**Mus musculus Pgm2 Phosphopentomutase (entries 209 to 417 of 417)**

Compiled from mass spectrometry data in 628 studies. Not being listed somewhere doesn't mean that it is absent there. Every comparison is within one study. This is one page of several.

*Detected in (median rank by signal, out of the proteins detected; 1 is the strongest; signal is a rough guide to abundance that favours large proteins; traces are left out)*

γδT17 cells  #2000 of 6100 (1 study)
2-cell embryo  #1200 of 2200 (1 study)
gastruloids  #1800 of 5000 (1 study)
blastocyst  #1700 of 4400 (3 studies, 1600 to 2100)
liver  #1900 of 5200 (76 studies, middle half 1500 to 2100)
left ventricle  #1800 of 4900 (4 studies, 1600 to 2400)
macrophages  #2000 of 5500 (2 studies, 1800 to 2100)
activated splenocytes  #1900 of 5000 (1 study)
bone marrow-derived macrophages (Mus musculus with Mycobacterium avium)  #1200 of 2100 (1 study)
nucleus pulposus  #1700 of 4300 (1 study)
prostate  #1500 of 3100 (2 studies, 1400 to 1500)
bone marrow inflammatory monocytes  #2200 of 6700 (1 study)
bone marrow-derived dendritic cells  #1400 of 2900 (2 studies, 1200 to 1700)
neural progenitor cells  #1800 of 4600 (2 studies, 810 to 2900)
sciatic nerve  #2000 of 5500 (6 studies, 900 to 2600)
MEF cells  #1900 of 5100 (1 study)
embryo  #2000 of 5400 (2 studies, 890 to 3100)
forepaw  #1600 of 3500 (1 study)
pancreatic epithelial cells  #2000 of 5400 (1 study)
cardiac outflow tract  #2200 of 6200 (1 study)
spinal cord neural stem cells  #2000 of 5400 (1 study)
lens fiber cells  #1300 of 2300 (1 study)
cerebral cortex  #2300 of 6800 (7 studies, 680 to 3700)
aortic arch  #1200 of 1700 (1 study)
peripheral nerve  #1500 of 2900 (1 study)
astrocytes  #2300 of 6800 (2 studies, 2300 to 2400)
primary myoblasts  #2200 of 6000 (1 study)
3T3-L1 adipocytes  #1600 of 3000 (1 study)
cortex  #2300 of 6700 (1 study)
skeletal muscle  #1700 of 3700 (9 studies, middle half 1500 to 1800)
inhibitory forebrain neurons  #1800 of 3800 (1 study)
abscess interface (Mus musculus with Staphylococcus aureus)  #1400 of 2200 (1 study)
pluripotent stem cells  #2400 of 7000 (1 study)
back skin  #1700 of 3600 (1 study)
lung tumor-derived cells  #1200 of 1800 (1 study)
cerebrospinal fluid  #1300 of 1900 (3 studies, 1200 to 1300)
kidney medullary cells  #1900 of 4200 (1 study)
heart  #2000 of 4700 (18 studies, middle half 1400 to 2200)
midbrain  #2100 of 5100 (1 study)
cerebellum  #2300 of 6000 (7 studies, 1500 to 2900)
forebrain excitatory neurons  #2100 of 4700 (1 study)
mIMCD-3 cells  #2200 of 5100 (2 studies, 2000 to 2300)
pancreatic cancer cells  #2600 of 7100 (1 study)
soleus muscle  #2000 of 4500 (6 studies, 1600 to 2300)
bone marrow-derived dendritic cells (Mus musculus with Murine coronavirus)  #1500 of 2600 (1 study)
BMA3.1A7 cells  #2300 of 5500 (1 study)
cortical neurons (Mus musculus with West Nile virus)  #2200 of 4800 (1 study)
quadriceps muscle  #1900 of 3600 (2 studies, 970 to 2800)
Pfa1 cells  #2000 of 4100 (1 study)
cortical neurons  #2500 of 6200 (4 studies, 1200 to 3800)
cortico-hippocampal neurons  #2000 of 3800 (1 study)
testis  #2900 of 7800 (4 studies, 1700 to 4600)
granulosa cells  #1900 of 3200 (1 study)
J774A.1 cells  #2500 of 5900 (1 study)
hepatocytes  #2800 of 7100 (2 studies, 1700 to 3800)
hepatoma cells  #3100 of 8600 (1 study)
activated T cells  #1600 of 2300 (1 study)
head  #2500 of 5800 (1 study)
tail tendon  #1600 of 2300 (1 study)
bone marrow pro/pre-B cells  #2200 of 4200 (1 study)
lymph node fibroblastic reticular cells  #1800 of 2800 (1 study)
striatum  #2900 of 7200 (4 studies, 2400 to 3500)
RAW264.7 cells (Mus musculus with Streptococcus suis)  #1800 of 2800 (1 study)
hematopoietic progenitor cells  #2800 of 6600 (1 study)
Neuro-2a cells  #2900 of 7200 (2 studies, 1800 to 4000)
T-cell blasts  #2200 of 4100 (1 study)
lens  #2000 of 3200 (1 study)
hippocampus  #2700 of 6000 (17 studies, middle half 2200 to 3400)
muscle-tendon junction  #2100 of 3400 (1 study)
heart infarct border zone  #1900 of 2900 (1 study)
MutuDC cells  #2900 of 6400 (1 study)
Hepa 1-6 cells  #2900 of 6100 (2 studies, 2700 to 3100)
prefrontal cortex  #2900 of 6200 (3 studies, 2300 to 3400)
dorsal root ganglion  #3300 of 7900 (3 studies, 3300 to 3500)
brain  #2900 of 5800 (30 studies, middle half 1900 to 3500)
spinal cord  #2200 of 3500 (3 studies, 2200 to 2700)
MIN6 cells  #3400 of 8300 (1 study)
kidney tubules  #2900 of 6100 (2 studies, 2300 to 3600)
brainstem  #2700 of 5000 (2 studies, 2000 to 3400)
frontal cortex  #2800 of 5400 (2 studies, 2300 to 3400)
induced regulatory T cells  #2500 of 3800 (1 study)
hypothalamus  #3500 of 6700 (4 studies, 2100 to 4200)
cultured hippocampal neurons  #3100 of 4400 (1 study)
E0771 cells  #3700 of 6000 (1 study)
nucleus accumbens  #3500 of 5400 (1 study)
primary neurons  #4800 of 9200 (1 study)
mammary xenograft tumor (Homo sapiens with Mus musculus)  #5200 of 8100 (1 study)
spermatogonia  #5000 of 7300 (1 study)

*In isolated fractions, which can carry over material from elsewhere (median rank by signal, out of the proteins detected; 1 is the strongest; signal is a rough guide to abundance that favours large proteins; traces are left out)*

MH-S cells, extracellular vesicles  #190 of 4300 (1 study)
small intestine, extracellular vesicles  #130 of 900 (1 study)
mesothelial cells, cytosol  #320 of 4200 (1 study)
brain microvessels, microvascular fragments  #540 of 9100 (1 study)
small intestinal epithelial cells, cytosol  #410 of 4900 (1 study)
intestinal organoids, mitochondria  #300 of 2700 (1 study)
bone marrow neutrophils, neutrophil extracellular traps (Mus musculus with SFTS virus)  #570 of 4200 (1 study)
bone marrow neutrophils, neutrophil extracellular traps  #710 of 4600 (1 study)
C2C12 cells, cytoplasm  #880 of 6900 (1 study)
embryonic fibroblasts, cytoplasm  #480 of 2000 (1 study)
bone marrow, cytoplasm  #960 of 7300 (1 study)
gonadal white adipocytes, culture medium  #1000 of 6900 (1 study)
astrocytes, culture medium  #770 of 3400 (1 study)
pancreatic cancer cells, culture medium  #760 of 2800 (1 study)
8661 pancreatic cancer cells, culture medium  #780 of 2600 (1 study)
primary myoblasts, cytoplasm  #1100 of 3800 (1 study)
lung, nuclear extract  #1600 of 7400 (1 study)
liver, cytoplasm  #1600 of 6600 (1 study)
heart left ventricle, soluble fraction  #1500 of 5500 (1 study)
hippocampus, cytosol  #1900 of 7800 (1 study)
cerebral cortex, cytosol  #2200 of 8200 (1 study)

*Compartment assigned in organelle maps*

cytoplasm  liver

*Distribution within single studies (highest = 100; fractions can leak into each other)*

glomerular endothelial cells 100, mesangial cells 45, podocytes 32
kidney 100, liver 64, brain 48
spleen 100, lung 38, thymus 16, kidney 1
microglia 100, cultured microglia 61, BV-2 cells 20
kidney 100, liver 85, brain 52
large intestine 100, small intestine 77, lung 71, stomach 50, down to skeletal muscle 15
paw skin 100, sciatic nerve 49, dorsal root ganglion 25, dorsal spinal cord 17
fractions of neural stem cells: cytosol 100, whole 44, nucleus 9
fractions of 4T1 cells: large extracellular vesicles 100, 2800 g pellet 100, blebbisomes 57, motile vesicles 43, down to small extracellular vesicles 41

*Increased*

secreted proteins in concentrated culture supernatant of mouse 9091 pancreatic cancer cells; trametinib plus nintedanib (3 days) vs untreated: 1.7× (n=3)
splenic CD23+ B cells from mice, purified and stimulated in vitro; TLR9 ligand added vs none, in wild-type B cells stimulated with anti-IgM and anti-CD40: 1.5× (n=4)
splenic CD23+ B cells from mice, purified and stimulated in vitro; TLR9 ligand added vs none, in Rock1 knockout B cells stimulated with anti-IgM and anti-CD40: 1.5× (n=4)
single pre-implantation mouse embryos; mTOR inhibitor (2 days) vs normal E4.5: 1.5× (n=5)
corpus callosum of mice; lysolecithin lesion at 14 dpi vs no injection: 1.6× (n=5)
cultured mouse cells with wild-type ZNG1; Beng50 vs untreated, wild-type cells: 1.8× (n=4)
mouse embryonic fibroblasts and early iPSC colonies during reprogramming with Yamanaka factors; day 3 vs day 0 of reprogramming, CYLD-deficient: 1.7× (n=3)
46C mouse embryonic stem cells; 2i + LIF medium vs serum + LIF medium: 2× (n=2)
epididymal visceral white adipose tissue of mice; 4 weeks high-fat diet then 4 weeks chow vs 8 weeks regular chow: 2.4× (n=5)
conditioned medium (secretome) of cultured wild-type mouse hepatocytes; TGFB1 vs untreated, in wild-type hepatocytes: 2.6× (n=4)
conditioned medium (secretome) of cultured c-Rel knockout mouse hepatocytes; TGFB1 vs untreated, in c-Rel knockout hepatocytes: 2.1× (n=4)
neutrophils differentiated from mouse Hoxb8 cells for 4 days vs mouse Hoxb8 cell-derived progenitors, before differentiation; day 4 neutrophils vs day 0 progenitors, control cells: 2× (n=3)
mini-gut organoids grown from mouse Lgr5+ intestinal stem cells in Matrigel; differentiated enterocyte-like state (Wnt inhibition with IWP-2) vs crypt-like state (Wnt stimulation with CHIR99021): 1.7× (n=3)
culture medium of mini-gut organoids grown from mouse Lgr5+ intestinal stem cells; differentiated enterocyte-like state (Wnt inhibition with IWP-2) vs crypt-like state (Wnt stimulation with CHIR99021): 1.6× (n=2)
mini-gut organoids grown in Matrigel from mouse Lgr5+ intestinal stem cells; differentiated (Wnt inhibition, IWP-2) vs crypt-like (Wnt stimulation, CHIR99021): 1.7× (n=3)
kidney of adult mice; unilateral ureteral obstruction vs sham operation: 7.2× (n=5)
liver of male C57BL/6 mice; CCl4 vs olive oil control: 1.4× (n=3)
livers of adult female mice after 24 h fasting; hepatocyte Tsc1 knockout with RagA GTP vs wild type: 1.4× (n=4)
liver of mice; advanced NASH (fibrotic) vs normal: 1.7× (n=8)
liver of mice; liver-specific Lonp1 knockout vs wild type: 1.8× (n=3)
cytoplasmic fraction of livers from 3-month-old C57BL/6 mice; hepatocyte-specific Atg7 knockout vs control: 2.2×
mouse mammary tumour cells with a conditional p38a (Mapk14) allele, SILAC-labelled cultures; p38a deletion (4-hydroxytamoxifen) vs ethanol vehicle: 1.7× (n=7)
oocytes isolated from mouse ovaries; postnatal day 5 vs day 2: 2.8× (n=6)
oocytes isolated from mouse ovaries; postnatal day 15 vs day 10: 1.7× (n=6)
quadriceps muscle of young mice; voluntary wheel running vs sedentary, female mice at ZT16: 1.6× (n=3)
right ventricle of mice; Pkp2 conditional knockout vs control: 1.3× (n=5)
testis of six-week-old male C57 mice; NHWD870 (4 mg/kg, 3 weeks) vs untreated: 1.5× (n=3)

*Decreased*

conditioned medium of lethally irradiated mouse 3T3-J2 fibroblast feeder cells; low-quality vs standard-quality feeder layer, medium at 16 h: 1.9× (n=3)
primary B cells from mouse lymph nodes, activated in culture; LPS + IL-4 stimulation vs naive: 2.4× (n=3)
primary B cells from mouse lymph nodes; activated vs naive: 1.8× (n=3)
CD19+ B cells sorted from lymph nodes of adult C57BL/6 mice; LPS and IL-4 (24 h) vs naive: 2× (n=3)
B cells purified from lymph nodes of adult C57BL/6 mice; anti-CD40 + IL-4 (40 h) vs naive: 4.4× (n=3)
B cells purified from lymph nodes of adult C57BL/6 mice; anti-IgM (40 h) vs naive: 3.6× (n=3)
B cells purified from lymph nodes of adult C57BL/6 mice; anti-IgM + anti-CD40 (40 h) vs naive: 4.4× (n=3)
B cells purified from lymph nodes of adult C57BL/6 mice; anti-IgM + anti-CD40 + IL-4 (40 h) vs naive: 4.9× (n=3)
B cells purified from lymph nodes of adult C57BL/6 mice; anti-IgM + IL-4 (40 h) vs naive: 6× (n=3)
blood plasma of haptoglobin-knockout mice; 12 days after Trypanosoma brucei brucei infection vs before infection, in haptoglobin-knockout mice: 2.8× (n=3)
primary CD4+ T cells from mice transduced with an empty vector; CD3/CD28 activation for 24 h vs non-stimulated, empty vector: 1.6× (n=4)
primary CD4+ T cells from mice transduced with an empty vector; CD3/CD28 activation for 48 h vs non-stimulated, empty vector: 1.9× (n=4)
CD8+ T cells from wild-type mice; CD3/CD28 stimulation for 48 h vs not stimulated, Foxk1 knockout: 5.3× (n=4)
cochleae of male BALB/c mice vs cochleae of adult male BALB/c mice; neonatal vs normal-hearing adult: 1.7× (n=3)
EpCAM+ colonic epithelial cells sorted from distal colon of C57BL/6 mice; wild-type C. rodentium-attached cells (6 dpi) vs uninfected: 3.2× (n=3)
EpCAM+ colonic epithelial cells sorted from distal colon of C57BL/6 mice; CRM12 C. rodentium-attached cells (6 dpi) vs uninfected: 3× (n=3)
mouse embryonic fibroblasts and early iPSC colonies during reprogramming with Yamanaka factors; CYLD-deficient vs wild-type, day 3 of reprogramming: 2.9× (n=3)
mouse embryonic fibroblasts and early iPSC colonies during reprogramming with Yamanaka factors; CYLD-deficient vs wild-type, day 4 of reprogramming: 4× (n=3)
mouse embryonic stem cells (E14TG2a) differentiated towards epiblast-like cells; 48 h of epiblast-like cell induction vs untreated: 3.3× (n=4)
mouse embryonic stem cells (E14TG2a) differentiated towards epiblast-like cells; 72 h of epiblast-like cell induction vs untreated: 4.5× (n=4)
mouse E14Tg2a embryonic stem cells; serum/LIF steady state vs 2iL ground state: 2.8× (n=3)
mouse E14Tg2a embryonic stem cells; epiblast-like stem cells (72 h) vs 2iL ground state: 2.6× (n=3)
mouse E14Tg2a embryonic stem cells; 2iL to serum/LIF for 3 days vs 2iL: 2.6× (n=3)
mouse E14Tg2a embryonic stem cells; 2iL to serum/LIF for 7 days vs 2iL: 1.9× (n=3)
mouse E14Tg2a embryonic stem cells; CHIR99021 only (PD0325901 withdrawn) for 1 day vs 2iL: 1.6× (n=3)
female 1.8 XX mouse embryonic stem cells; XO vs XX wild type: 1.7× (n=6)
epiblast-like cells differentiated for 48 h from mouse J1 embryonic stem cells vs naive mouse J1 embryonic stem cells cultured in 2i/LIF; epiblast-like cells (48 h differentiation) vs naive embryonic stem cells, both wild type: 2.3× (n=3)
mouse embryonic stem cell-derived gastruloids; 72 h vs 0 h: 1.9× (n=3)
mouse embryonic stem cell-derived gastruloids; 96 h vs 0 h: 1.9× (n=3)
mouse embryonic stem cell-derived gastruloids; 120 h vs 0 h: 1.8× (n=3)
mouse embryonic stem cell-derived gastruloids; 48 h vs 0 h: 1.7× (n=3)
inguinal white adipose tissue of adult male C57BL/6J mice; high-fat diet-induced obesity vs chow-fed control: 2.1× (n=5)
intestinal epithelial cells isolated from the colon of mice; wild-type Citrobacter rodentium infection vs uninfected: 1.7× (n=2)
oocyte-like cells (mini-oocytes) induced in culture from mouse embryonic stem cells vs fully grown oocytes collected from ovaries of mice; 4F mini-oocytes (day 21) vs in vivo fully grown oocytes: 2.8× (n=3)
naive CD4+ T cells purified from spleens of mice; 24 h activation with anti-CD3/CD28 vs resting, young mice: 2.6× (n=3)
FACS-sorted preCFU-E progenitors (Lin- Sca-1- c-kit+ CD41- FcgRII/III- CD150+ CD105+) from mouse bone marrow; Ptbp1 knockout vs wild type: 2.5× (n=3)
FACS-sorted preMegE progenitors (Lin- Sca-1- c-kit+ CD41- FcgRII/III- CD150+ CD105-) from mouse bone marrow; Ptbp1 knockout vs wild type: 2.2× (n=3)
sorted blood reticulocytes of mice; Ube2h conditional knockout (Vav1-Cre) vs wild type: 1.3× (n=3)
sorted blood reticulocytes of mice; Maea conditional knockout (Vav1-Cre) vs wild type: 1.3× (n=2)
flow-sorted splenic CD4+ T cells from Plasmodium chabaudi-infected mice at day 6 of infection; activated (CD11a-positive) vs control (CD11a-negative) CD4+ T cells, in wild-type mice: 7.7× (n=3)
flow-sorted splenic CD4+ T cells from Plasmodium chabaudi-infected mice at day 6 of infection; activated (CD11a-positive) vs control (CD11a-negative) CD4+ T cells, in P2rx7 knockout mice: 20× (n=3)

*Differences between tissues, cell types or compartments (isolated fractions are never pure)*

extracellular vesicles from mouse 4T1 breast cancer cells; MoVes vs large EVs: 2.7× lower (n=3)
Mus musculus; isolated brain endothelial cells vs full brain tissue: 9.6× higher (n=4)
Mus musculus; GFP-positive interneurons vs GFP-negative cells, both from sham mice: 1.8× lower (n=6)
Mus musculus; GFP-positive interneurons vs GFP-negative cells, both sham: 3.1× lower (n=6)
FACS-sorted cells from mouse embryonic stem cell-derived gastruloids; BFP-positive vs reporter-negative cells: 1.6× higher (n=3)
Mus musculus; kidney vs brain: 2.1× higher (n=2)
Mus musculus; kidney vs brain: 1.9× higher (n=2)
Mus musculus nuclear extract; kidney vs liver, ZT7: 1.8× higher (n=3)
Mus musculus; liver vs brain: 1.4× higher (n=2)
Mus musculus; liver vs brain: 1.6× higher (n=2)
Mus musculus; lung vs kidney: 26× higher (n=3)
Mus musculus nuclear extract; lung vs liver, ZT7: 14× higher (n=3)
Mus musculus nuclear extract; lung vs liver, ZT10: 4.1× higher (n=3)
Mus musculus; mesangial cells vs endothelial cells: 2.2× lower (n=5)
mouse neural stem cells; nucleus vs whole cell input: 4.7× lower (n=4)
mouse neural stem cells; nucleus vs cytosol: 11× lower (n=4)
Mus musculus; sorted mast cells vs total peritoneal exudate cells: 2× higher (n=6)
Mus musculus; podocytes vs endothelial cells: 3.1× lower (n=5)
Mus musculus T-cell blasts; TIS vs parental cell lysate: 4.7× lower (n=3)
soleus muscle of mice, dissected into parts; tendon vs muscle-tendon junction: 2.3× higher (n=4)
Mus musculus; thymus vs spleen: 5.7× lower (n=3)

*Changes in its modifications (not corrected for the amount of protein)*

S173 phosphorylation (Q7TSV4): mouse Ba/F3 pro-B cells expressing JAK2; ruxolitinib and EPO vs EPO alone, wild-type JAK2: 1.8× higher (n=4)